== dcd, dCTP deaminase, Bordetella pertussis ==

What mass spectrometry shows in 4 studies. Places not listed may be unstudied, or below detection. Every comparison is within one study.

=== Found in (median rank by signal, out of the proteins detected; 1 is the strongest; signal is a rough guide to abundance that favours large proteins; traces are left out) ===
- cultured cells; rank 200 of 1500 (4 studies, 110 to 390)

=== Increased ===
- Bordetella pertussis Tohama I cultured in Steiner-Scholte medium; iron-depleted vs iron-replete medium, wild type: 1.9-fold (n=4)
- Bordetella pertussis Tohama I cultured in Steiner-Scholte medium; iron-depleted vs iron-replete medium, hfq mutant: 2.3-fold (n=4)

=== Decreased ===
- TCA-precipitated culture supernatant of Bordetella pertussis Tohama I grown in Stainer-Scholte medium; JN1 rplN 5'-UTR mutant vs wild type: 1.7-fold (n=3)